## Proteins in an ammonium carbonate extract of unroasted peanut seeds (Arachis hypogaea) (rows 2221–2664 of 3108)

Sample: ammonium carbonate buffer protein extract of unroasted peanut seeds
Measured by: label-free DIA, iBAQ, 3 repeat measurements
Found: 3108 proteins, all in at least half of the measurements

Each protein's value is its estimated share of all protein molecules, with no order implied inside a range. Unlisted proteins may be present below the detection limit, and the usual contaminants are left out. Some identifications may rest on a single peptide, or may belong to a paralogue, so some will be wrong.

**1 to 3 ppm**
A0A0A6ZDS5 Nucleoside diphosphate kinase
A0A0K0KBI1 Squamosa promoter-binding-like protein
A0A191UJ55 Small ribosomal subunit protein uS4c
A0A444WP03 Uncharacterized protein
A0A444WQ44 LysM domain-containing protein
A0A444WRB7 FAD-binding PCMH-type domain-containing protein
A0A444WTC2 Cyclin delta-3
A0A444WX73 Target of rapamycin complex subunit LST8
A0A444X0X3 Prohibitin
A0A444X1W0 mannosyl-glycoprotein endo-beta-N-acetylglucosaminidase
A0A444X1Y1 Protein kinase domain-containing protein
A0A444X2R0 JAB1/MPN/MOV34 metalloenzyme domain-containing protein
A0A444X3Q7 Thioredoxin domain-containing protein
A0A444X6U6 Peptidase S9 prolyl oligopeptidase catalytic domain-containing protein
A0A444X7H8 Glycosyltransferase
A0A444X8B8 non-specific serine/threonine protein kinase
A0A444XA71 RING-type E3 ubiquitin transferase
A0A444XAZ5 Isochorismatase-like domain-containing protein
A0A444XB76 glutathione transferase
A0A444XBP7 diaminohydroxyphosphoribosylaminopyrimidine deaminase
A0A444XCC7 Malonate--CoA ligase
A0A444XE35 2Fe-2S ferredoxin-type domain-containing protein
A0A444XGT8 isoleucine--tRNA ligase
A0A444XMZ6 Putative aminopyrimidine aminohydrolase
A0A444XUC4 Thioredoxin domain-containing protein
A0A444XUG9 Lysine-specific demethylase
A0A444XUI5 Eukaryotic translation initiation factor 5B
A0A444XUP6 Longin domain-containing protein
A0A444XVZ1 CHORD domain-containing protein
A0A444XX03 Glucosidase II subunit alpha
A0A444XYC2 Protein arginine N-methyltransferase
A0A444XYJ5 Molybdopterin synthase catalytic subunit
A0A444XZW6 Uncharacterized protein
A0A444Y1X7 RRM domain-containing protein
A0A444Y2Z5 Ribokinase
A0A444Y324 NAD(P)-binding domain-containing protein
A0A444Y3Q2 uroporphyrinogen decarboxylase
A0A444Y647 FAS1 domain-containing protein
A0A444Y8U1 Phosphofructokinase domain-containing protein
A0A444Y9S5 Uncharacterized protein
A0A444YBQ8 choline-phosphate cytidylyltransferase
A0A444YC66 Microsomal glutathione S-transferase
A0A444YCC1 Transmembrane protein
A0A444YE88 beta-glucosidase
A0A444YEC8 Protein misato
A0A444YEG0 Association with the SNF1 complex (ASC) domain-containing protein
A0A444YEJ9 Vesicle-associated membrane protein
A0A444YGH6 Amino acid transporter transmembrane domain-containing protein
A0A444YHW6 Pentacotripeptide-repeat region of PRORP domain-containing protein
A0A444YJZ8 FAM86 N-terminal domain-containing protein
A0A444YK54 Translation initiation factor eIF2B subunit epsilon
A0A444YK65 Uncharacterized protein
A0A444YKC4 ER membrane protein complex subunit 2
A0A444YLP0 Ran guanine nucleotide release factor
A0A444YLR7 Aminotransferase class V domain-containing protein
A0A444YMF6 Arf-GAP domain-containing protein
A0A444YML4 Uncharacterized protein
A0A444YMT7 inorganic diphosphatase
A0A444YN63 J domain-containing protein
A0A444YPT4 Replication protein A 14 kDa subunit B
A0A444YQL4 phosphoribosylglycinamide formyltransferase 1
A0A444YRJ9 Short-chain type dehydrogenase/reductase
A0A444YSR8 Uridine kinase
A0A444YVH3 USP domain-containing protein
A0A444YWQ1 Uncharacterized protein
A0A444YX04 ABC transporter domain-containing protein
A0A444YZ54 Methionyl-tRNA formyltransferase
A0A444Z005 HTH cro/C1-type domain-containing protein
A0A444Z1N9 Transmembrane 9 superfamily member
A0A444Z2C9 Ferredoxin-thioredoxin reductase catalytic chain, chloroplastic
A0A444Z7B2 Pyruvate kinase
A0A444ZBC4 FHA domain-containing protein
A0A444ZBJ0 Methyltransferase type 11 domain-containing protein
A0A444ZDF2 NAD-dependent epimerase/dehydratase domain-containing protein
A0A444ZGB3 Cullin family profile domain-containing protein
A0A444ZLD4 Transducin beta-like protein
A0A444ZR61 Uncharacterized protein
A0A444ZRB3 C2H2-type domain-containing protein
A0A444ZT86 SEC1 family transport protein SLY1
A0A444ZTZ7 Transmembrane 9 superfamily member
A0A444ZVZ5 PDZ domain-containing protein
A0A444ZXA6 Acyl-coenzyme A oxidase
A0A444ZZV5 Biotin carboxylase
A0A445A011 30S ribosomal protein S6 alpha
A0A445A1Y9 J domain-containing protein
A0A445A209 Serine carboxypeptidase-like
A0A445A383 Tyrosine-protein kinase ephrin type A/B receptor-like domain-containing protein
A0A445A3Z0 Uncharacterized protein
A0A445A659 Strictosidine synthase conserved region domain-containing protein
A0A445A773 Bet v I/Major latex protein domain-containing protein
A0A445A7C6 NAD-dependent epimerase/dehydratase domain-containing protein
A0A445A881 HMA domain-containing protein
A0A445A9A0 Dicarboxylate transporter 1
A0A445A9V4 Isovaleryl-CoA dehydrogenase, mitochondrial
A0A445ADB4 Actin-related protein 2/3 complex subunit 5
A0A445AEX0 SHSP domain-containing protein
A0A445AHV6 UDP-N-acetylglucosamine--dolichyl-phosphate N-acetylglucosaminephosphotransferase
A0A445AIK6 CDK5RAP3-like protein
A0A445AIW1 Alcohol dehydrogenase
A0A445AJC3 NADP-dependent oxidoreductase domain-containing protein
A0A445ANX0 Inosine triphosphate pyrophosphatase
A0A445APB3 Thioredoxin domain-containing protein
A0A445APY1 Autophagy-related protein 101
A0A445AQU9 Nicotinate phosphoribosyltransferase
A0A445ATX8 AAA+ ATPase domain-containing protein
A0A445AV59 ADP-ribosylation factor-like protein 1
A0A445AWR5 Dihydrolipoamide acetyltransferase component of pyruvate dehydrogenase complex
A0A445AXL1 arogenate dehydratase
A0A445AZQ1 Expansin
A0A445BKG6 Mitochondrial Rho GTPase
A0A445BNG5 Uncharacterized protein
A0A445BNK4 Ras-related protein
A0A445BQM8 Pyridoxamine 5'-phosphate oxidase putative domain-containing protein
A0A445BQT7 Uncharacterized protein
A0A445BRS2 Major facilitator superfamily (MFS) profile domain-containing protein
A0A445BRT5 dCTP pyrophosphatase 1
A0A445C208 Acetolactate synthase
A0A445C951 Glucose-6-phosphate isomerase
A0A445CDY2 Chromatin remodeling protein SHL-like
A0A445CJN1 DNA/RNA-binding protein Alba-like domain-containing protein
A0A445CMW9 proline--tRNA ligase
A0A445D712 NERD domain-containing protein
A0A445DEF4 Clathrin light chain
A0A445DLN2 Transmembrane protein
A0A445DRG8 riboflavin kinase
A0A445E311 NADP-dependent oxidoreductase domain-containing protein
A0A445E5V2 Serine/threonine-protein phosphatase
A0A445E614 Isomerase
A0A445EVH0 STI1 domain-containing protein
A0A6B9VAR4 phosphoglucomutase (alpha-D-glucose-1,6-bisphosphate-dependent)
Ahy_A01g001101 Galactokinase
Ahy_A01g001344 Lipocalin/cytosolic fatty-acid binding domain-containing protein
Ahy_A01g002555 Protein-L-isoaspartate O-methyltransferase
Ahy_A01g003889 chitinase
Ahy_A02g004975 Small ribosomal subunit protein uS7 domain-containing protein
Ahy_A02g005783 inorganic diphosphatase
Ahy_A02g007257 NAD-dependent epimerase/dehydratase domain-containing protein
Ahy_A02g007528 C2 domain-containing protein
Ahy_A02g009260 Succinate--CoA ligase
Ahy_A03g010236 Ornithine aminotransferase
Ahy_A03g011405 histone acetyltransferase
Ahy_A03g011981 ATP synthase 24 kDa subunit, mitochondrial
Ahy_A03g016283 ATP-dependent Clp protease proteolytic subunit
Ahy_A04g017428 sulfate adenylyltransferase
Ahy_A04g017452 UBR-type domain-containing protein
Ahy_A05g021723 Ankyrin repeat domain-containing protein 2B
Ahy_A05g021966 Oxalate--CoA ligase
Ahy_A05g022070 Enoyl reductase (ER) domain-containing protein
Ahy_A05g024206 UDP-glucose 6-dehydrogenase
Ahy_A05g024699 Protein SEH1
Ahy_A06g025934 C3H1-type domain-containing protein
Ahy_A06g026186 glutamate-1-semialdehyde 2,1-aminomutase
Ahy_A06g027202 Protein transport protein SEC23
Ahy_A06g027591 TOG domain-containing protein
Ahy_A06g027922 phosphopyruvate hydratase
Ahy_A06g028755 Nucleoprotein TPR/MLP1 domain-containing protein
Ahy_A06g029153 5-methyltetrahydropteroyltriglutamate--homocysteine S-methyltransferase
Ahy_A06g029322 Calcium load-activated calcium channel
Ahy_A06g029536 serine--tRNA ligase
Ahy_A06g030505 Aspartate aminotransferase
Ahy_A06g030708 Uncharacterized protein
Ahy_A07g031233 Calponin-homology (CH) domain-containing protein
Ahy_A07g031552 Protein argonaute
Ahy_A07g032342 Acyl-activating enzyme 5, peroxisomal
Ahy_A07g032501 NAD-dependent epimerase/dehydratase domain-containing protein
Ahy_A07g033400 PWWP domain-containing protein
Ahy_A08g038528 Peptidase A1 domain-containing protein
Ahy_A08g038535 PWWP domain-containing protein
Ahy_A08g038996 Lipoxygenase
Ahy_A08g039182 Outer envelope pore protein
Ahy_A08g039279 Carbamoyl phosphate synthase arginine-specific large chain, chloroplastic
Ahy_A08g040696 Armadillo-like repeats domain-containing protein
Ahy_A08g041097 Uncharacterized protein
Ahy_A09g041712 Hyaluronan/mRNA-binding protein domain-containing protein
Ahy_A09g042055 glutamine--tRNA ligase
Ahy_A09g042478 Pre-mRNA cleavage factor Im 25 kDa subunit
Ahy_A09g042635 Transmembrane protein
Ahy_A09g043544 Pyruvate kinase
Ahy_A09g045933 Enoyl reductase (ER) domain-containing protein
Ahy_A10g047303 glucan endo-1,3-beta-D-glucosidase
Ahy_A10g048048 Uncharacterized protein
Ahy_A10g048154 Tocopherol cyclase
Ahy_A10g049680 DYW domain-containing protein
Ahy_B01g051596 Trans-cinnamate 4-monooxygenase
Ahy_B01g054087 RRM domain-containing protein
Ahy_B02g058827 NAD-dependent epimerase/dehydratase domain-containing protein
Ahy_B02g059414 Dipeptidylpeptidase IV N-terminal domain-containing protein
Ahy_B02g060297 S1 motif domain-containing protein
Ahy_B02g061166 Clathrin light chain
Ahy_B03g063721 RING-type domain-containing protein
Ahy_B03g063857 Calnexin
Ahy_B03g064552 Pru domain-containing protein
Ahy_B03g067300 DUF4149 domain-containing protein
Ahy_B04g068955 Pentatricopeptide repeat-containing protein
Ahy_B04g069027 Hydrophobic seed protein domain-containing protein
Ahy_B04g069978 cyclin-dependent kinase
Ahy_B04g073725 Glutaredoxin domain-containing protein
Ahy_B05g075639 NADP-dependent oxidoreductase domain-containing protein
Ahy_B05g079158 MINDY deubiquitinase domain-containing protein
Ahy_B06g084604 PB1-like domain-containing protein
Ahy_B06g085370 Nuclear pore complex protein Nup85
Ahy_B06g085847 NADH:ubiquinone oxidoreductase-like 20kDa subunit domain-containing protein
Ahy_B07g087114 Phagocyte signaling-impaired protein
Ahy_B08g091745 RuBisCO large subunit-binding protein subunit beta
Ahy_B08g092608 Proton pump-interactor
Ahy_B08g094190 Outer envelope pore protein
Ahy_B09g095372 Large ribosomal subunit protein uL4c
Ahy_B09g097100 Histone H1
Ahy_B10g101156 GDSL esterase/lipase
Ahy_B10g103347 methylcrotonoyl-CoA carboxylase
Ahy_B10g104621 Transmembrane 9 superfamily member
Ahy_B10g104784 Lachrymatory-factor synthase
Ahy_B10g105266 ATP synthase subunit gamma
Ahy_Scaffold1g106939 Glycosyltransferase
Ahy_Scaffold1g107174 Rhodanese domain-containing protein
DS421_19g642600 Glycylpeptide N-tetradecanoyltransferase
DS421_19g657650 Cytochrome c oxidase subunit 2
DS421_19g657660 Chaperone protein
MDH Malate dehydrogenase
Q6PSU5 Conarachin

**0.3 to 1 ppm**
A0A191UJ99 Small ribosomal subunit protein uS8c
A0A444WQW1 DNA-directed RNA polymerase
A0A444WT81 EF-hand domain-containing protein
A0A444WUM1 SKP1-like protein
A0A444WWQ8 C3H1-type domain-containing protein
A0A444WYM2 Small ribosomal subunit protein uS5c
A0A444WZ31 Peroxin-7
A0A444WZF0 Importin N-terminal domain-containing protein
A0A444WZJ7 Pinin/SDK/MemA protein domain-containing protein
A0A444X191 SAP domain-containing protein
A0A444X1P6 Uncharacterized protein
A0A444X489 50S ribosomal protein
A0A444X539 26S proteasome regulatory subunit RPN5 C-terminal domain-containing protein
A0A444X763 Peroxidase
A0A444X8I8 Biotin carboxyl carrier protein of acetyl-CoA carboxylase
A0A444X9G0 Ultraviolet-B receptor
A0A444X9Y4 U-box domain-containing protein
A0A444XA27 DNA topoisomerase (ATP-hydrolyzing)
A0A444XCR7 Mitochondrial-processing peptidase subunit alpha
A0A444XCV4 Rho termination factor N-terminal domain-containing protein
A0A444XDT6 RRM domain-containing protein
A0A444XIH7 Autophagy-related protein
A0A444XM16 Cysteine synthase
A0A444XNQ0 Protein pelota homolog
A0A444XNY5 Starch synthase, chloroplastic/amyloplastic
A0A444XQI3 Methyltransferase
A0A444XR16 Pre-mRNA-processing factor 17
A0A444XRB3 Nuclear pore complex protein
A0A444XRE2 Asparagine synthetase [glutamine-hydrolyzing]
A0A444XT22 Calcium-dependent protein kinase
A0A444XUC6 anthranilate synthase
A0A444XUY6 transketolase
A0A444XV98 Prolyl endopeptidase
A0A444XVD7 Uncharacterized protein
A0A444XVL6 F-box protein
A0A444XW58 PB1 domain-containing protein
A0A444XYC7 glucan endo-1,3-beta-D-glucosidase
A0A444XYK4 RRM domain-containing protein
A0A444XYM0 Methylthioribose-1-phosphate isomerase
A0A444Y1C4 Adenylosuccinate lyase
A0A444Y1X3 THAP4-like heme-binding beta-barrel domain-containing protein
A0A444Y206 Beta-glucosidase
A0A444Y3P3 DOG1 domain-containing protein
A0A444Y7X4 Serine/threonine-protein phosphatase 6 regulatory subunit
A0A444Y8H8 hydroxyacylglutathione hydrolase
A0A444Y8R5 RNA helicase
A0A444Y923 Serine/threonine-protein phosphatase 2A 55 kDa regulatory subunit B
A0A444Y9M2 J domain-containing protein
A0A444Y9T2 Peptidase A1 domain-containing protein
A0A444YCZ4 Mur ligase central domain-containing protein
A0A444YEE5 non-specific serine/threonine protein kinase
A0A444YFZ8 Isopropylmalate dehydrogenase-like domain-containing protein
A0A444YG67 Vacuolar protein sorting-associated protein 35
A0A444YGH5 K Homology domain-containing protein
A0A444YMU4 Transmembrane protein
A0A444YQC9 Cupin type-1 domain-containing protein
A0A444YSK4 Metal-nicotianamine transporter
A0A444YTI0 Glycosyltransferase
A0A444YTS7 SUF system FeS cluster assembly SufBD N-terminal domain-containing protein
A0A444YXI4 SLH domain-containing protein
A0A444YZG7 C3H1-type domain-containing protein
A0A444YZM9 30S ribosomal protein
A0A444Z231 Protein farnesyltransferase subunit beta
A0A444Z8F7 AAA+ ATPase domain-containing protein
A0A444ZAZ4 YTH domain-containing family protein
A0A444ZB70 Exocyst component Exo84 C-terminal domain-containing protein
A0A444ZCQ7 Thioredoxin domain-containing protein
A0A444ZDA0 CRAL-TRIO domain-containing protein
A0A444ZDH9 BRISC and BRCA1-A complex member 2
A0A444ZHH8 GB1/RHD3-type G domain-containing protein
A0A444ZIX9 Exostosin GT47 domain-containing protein
A0A444ZLF4 SEC7 domain-containing protein
A0A444ZPN3 glucan endo-1,3-beta-D-glucosidase
A0A444ZQV9 Phospholipase A(1) LCAT3
A0A444ZQX2 Ketoreductase domain-containing protein
A0A444ZRN4 Translation initiation factor eIF2B subunit gamma
A0A444ZU33 ERAD-associated E3 ubiquitin-protein ligase component HRD3A
A0A444ZUB4 Purple acid phosphatase
A0A444ZVB2 MHD domain-containing protein
A0A444ZXS5 Aminotransferase class I/classII domain-containing protein
A0A444ZZW2 SH3 domain-containing protein
A0A445A0T6 Protein-serine/threonine kinase
A0A445A3F6 30S ribosomal protein S20
A0A445A3M9 Heme-binding protein
A0A445A4K6 Plant/T31B5-30 protein
A0A445A616 Replication factor C subunit 1
A0A445A6G8 Serine/threonine-protein phosphatase
A0A445A6Z5 Ribosomal protein
A0A445A7T6 ER lumen protein-retaining receptor
A0A445A8H3 V-type proton ATPase subunit a
A0A445A8J7 Nop domain-containing protein
A0A445A9X7 Protein disulfide-isomerase
A0A445AAK8 Cytochrome P450
A0A445ABL8 Glycosyltransferase
A0A445AC87 1-(5-phosphoribosyl)-5-[(5-phosphoribosylamino)methylideneamino] imidazole-4-carboxamide isomerase, chloroplastic
A0A445ADH2 Uncharacterized protein
A0A445ADN6 Malic enzyme
A0A445AFM9 Ribosomal RNA-processing protein 40
A0A445AI29 FAD-binding PCMH-type domain-containing protein
A0A445ANX2 65-kDa microtubule-associated protein
A0A445AP73 Peptidase S9 prolyl oligopeptidase catalytic domain-containing protein
A0A445APQ1 Imidazoleglycerol-phosphate dehydratase
A0A445ARR5 Tobamovirus multiplication protein 2A
A0A445ATL4 Conserved oligomeric Golgi complex subunit 2
A0A445AYA8 RNA helicase
A0A445AZT9 Fucosyltransferase
A0A445B0B8 Importin N-terminal domain-containing protein
A0A445BD71 Ras-related protein Rab7
A0A445BR95 Transmembrane and coiled-coil domain-containing protein
A0A445BTA0 Uncharacterized protein
A0A445BTI1 VPS9 domain-containing protein
A0A445BU34 Tyrosine-protein kinase ephrin type A/B receptor-like domain-containing protein
A0A445C9W0 BPL/LPL catalytic domain-containing protein
A0A445CE34 Glucose-1-phosphate adenylyltransferase
A0A445CIZ1 t-SNARE coiled-coil homology domain-containing protein
A0A445CKS4 Glycosyl hydrolase family 13 catalytic domain-containing protein
A0A445CSF3 Diphthine--ammonia ligase
A0A445CZT6 Peptidase A1 domain-containing protein
A0A445DDL5 Protein-lysine N-methyltransferase Ahy_A04g018416
A0A445DNF7 Sm domain-containing protein
A0A445DWP6 Rhodanese domain-containing protein
A0A445E3E6 Anamorsin homolog
A0A445E4F9 Arogenate dehydratase
A0A445E4G9 tRNA ligase phosphodiesterase domain-containing protein
A0A445E4L9 Uncharacterized protein
A0A445E7Q7 RNA helicase
A0A445E9B3 GST N-terminal domain-containing protein
A0A445EH07 (+)-neomenthol dehydrogenase
A0A445ELN8 Alanyl-transfer RNA synthetases family profile domain-containing protein
A0A445EUK6 UAS domain-containing protein
A0A445EWR7 t-SNARE coiled-coil homology domain-containing protein
A0A445EWU9 Uncharacterized protein
accA1 acetyl-CoA carboxytransferase
Ahy_A01g000522 Peptidase C14 caspase domain-containing protein
Ahy_A01g001409 Uncharacterized protein
Ahy_A01g001488 FGGY carbohydrate kinase domain-containing protein
Ahy_A01g003602 Lipoxygenase domain-containing protein
Ahy_A01g004467 Proliferating cell nuclear antigen
Ahy_A02g005597 60S acidic ribosomal protein
Ahy_A02g005900 Sodium/calcium exchanger membrane region domain-containing protein
Ahy_A02g006687 NADP-dependent oxidoreductase domain-containing protein
Ahy_A02g009497 Glycosyltransferase
Ahy_A02g009562 alanine transaminase
Ahy_A02g009725 BRO1 domain-containing protein
Ahy_A03g010563 RRM domain-containing protein
Ahy_A03g010616 Ras-related protein
Ahy_A03g012295 Patellin-3
Ahy_A03g012627 Puromycin-sensitive aminopeptidase
Ahy_A03g015158 Acyl-coenzyme A oxidase
Ahy_A03g016111 RRM domain-containing protein
Ahy_A03g016988 NAD-dependent epimerase/dehydratase domain-containing protein
Ahy_A04g019610 U2A'/phosphoprotein 32 family A C-terminal domain-containing protein
Ahy_A04g021130 Fumarylacetoacetase
Ahy_A05g022879 H15 domain-containing protein
Ahy_A05g023629 Miraculin
Ahy_A05g023670 Enoyl reductase (ER) domain-containing protein
Ahy_A06g026880 Methyltransferase type 11 domain-containing protein
Ahy_A06g027044 NADH dehydrogenase [ubiquinone] iron-sulfur protein 5-B
Ahy_A06g027408 serine--tRNA ligase
Ahy_A06g028971 NADH-cytochrome b5 reductase
Ahy_A06g030885 NAD-dependent epimerase/dehydratase domain-containing protein
Ahy_A06g030930 Polyadenylate-binding protein
Ahy_A07g033859 TOM1-like protein
Ahy_A07g034117 PP2A regulatory subunit TAP46
Ahy_A07g037189 non-specific serine/threonine protein kinase
Ahy_A08g037695 protein-disulfide reductase
Ahy_A08g038159 TOM1-like protein
Ahy_A08g040525 Uridine 5'-monophosphate synthase
Ahy_A08g041182 Coiled-coil domain-containing protein
Ahy_A09g045038 Uncharacterized protein
Ahy_A10g048168 ER membrane protein complex subunit 1
Ahy_A10g049332 N-acyl-aliphatic-L-amino acid amidohydrolase
Ahy_A10g050336 LanC-like protein
Ahy_A10g050833 Phospho-2-dehydro-3-deoxyheptonate aldolase
Ahy_A10g050874 Enoyl reductase (ER) domain-containing protein
Ahy_A10g051034 Enoyl reductase (ER) domain-containing protein
Ahy_A10g051073 DNA-directed RNA polymerase subunit beta
Ahy_A10g051204 malate dehydrogenase
Ahy_A10g051287 Serine hydroxymethyltransferase
Ahy_B01g051969 Proteasome activator subunit 4
Ahy_B01g052034 WEB family protein
Ahy_B01g055168 Heat shock 70 kDa protein
Ahy_B02g060954 Tubulin beta chain
Ahy_B03g061681 NAD(P)-binding domain-containing protein
Ahy_B03g061904 Cullin family profile domain-containing protein
Ahy_B03g062664 glutathione transferase
Ahy_B03g063115 RRM domain-containing protein
Ahy_B03g063337 fructose-bisphosphatase
Ahy_B03g063987 11-beta-hydroxysteroid dehydrogenase 1B
Ahy_B03g064484 pyruvate decarboxylase
Ahy_B03g066690 DUF1985 domain-containing protein
Ahy_B03g068116 Coatomer subunit gamma
Ahy_B04g068880 SEC7 domain-containing protein
Ahy_B04g068906 DUF1677 family protein
Ahy_B04g069020 HpcH/HpaI aldolase/citrate lyase domain-containing protein
Ahy_B04g071371 Aminotransferase-like plant mobile domain-containing protein
Ahy_B05g073801 Uncharacterized protein
Ahy_B05g074047 Fe2OG dioxygenase domain-containing protein
Ahy_B05g077971 Glycine-rich protein
Ahy_B05g079698 NADH dehydrogenase [ubiquinone] iron-sulfur protein 4, mitochondrial
Ahy_B06g079825 Phosphotransferase
Ahy_B06g081017 Uncharacterized protein
Ahy_B06g081073 Histone H2A/H2B/H3 domain-containing protein
Ahy_B06g083268 Probable cytosolic iron-sulfur protein assembly protein CIAO1 homolog
Ahy_B06g084499 Alpha-mannosidase
Ahy_B06g084556 Uncharacterized protein
Ahy_B06g085249 protein-serine/threonine phosphatase
Ahy_B06g085769 60S acidic ribosomal protein P0
Ahy_B07g087851 60S ribosomal protein
Ahy_B07g088906 NADP-dependent oxidoreductase domain-containing protein
Ahy_B07g088914 Uncharacterized protein
Ahy_B08g091210 Peptidase A1 domain-containing protein
Ahy_B08g093029 Indole-3-acetic acid-amido synthetase
Ahy_B08g093980 AP-2 complex subunit alpha
Ahy_B08g094098 Beta-galactosidase
Ahy_B09g094608 IST1-like protein
Ahy_B10g104818 Ultraviolet-B receptor UVR8
Ahy_B10g104920 ER membrane protein complex subunit 1
Ahy_Scaffold1g107221 non-specific serine/threonine protein kinase
Ahy_Scaffold6g107842 Ferredoxin--NADP reductase, chloroplastic
Ahy_Scaffold6g108257 Acyl-CoA dehydrogenase IBR3
DS421_19g659390 NADH dehydrogenase [ubiquinone] flavoprotein 1, mitochondrial
eIF4E Eukaryotic translation initiation factor 4E-1
F8UX79 Glyceraldehyde-3-phosphate dehydrogenase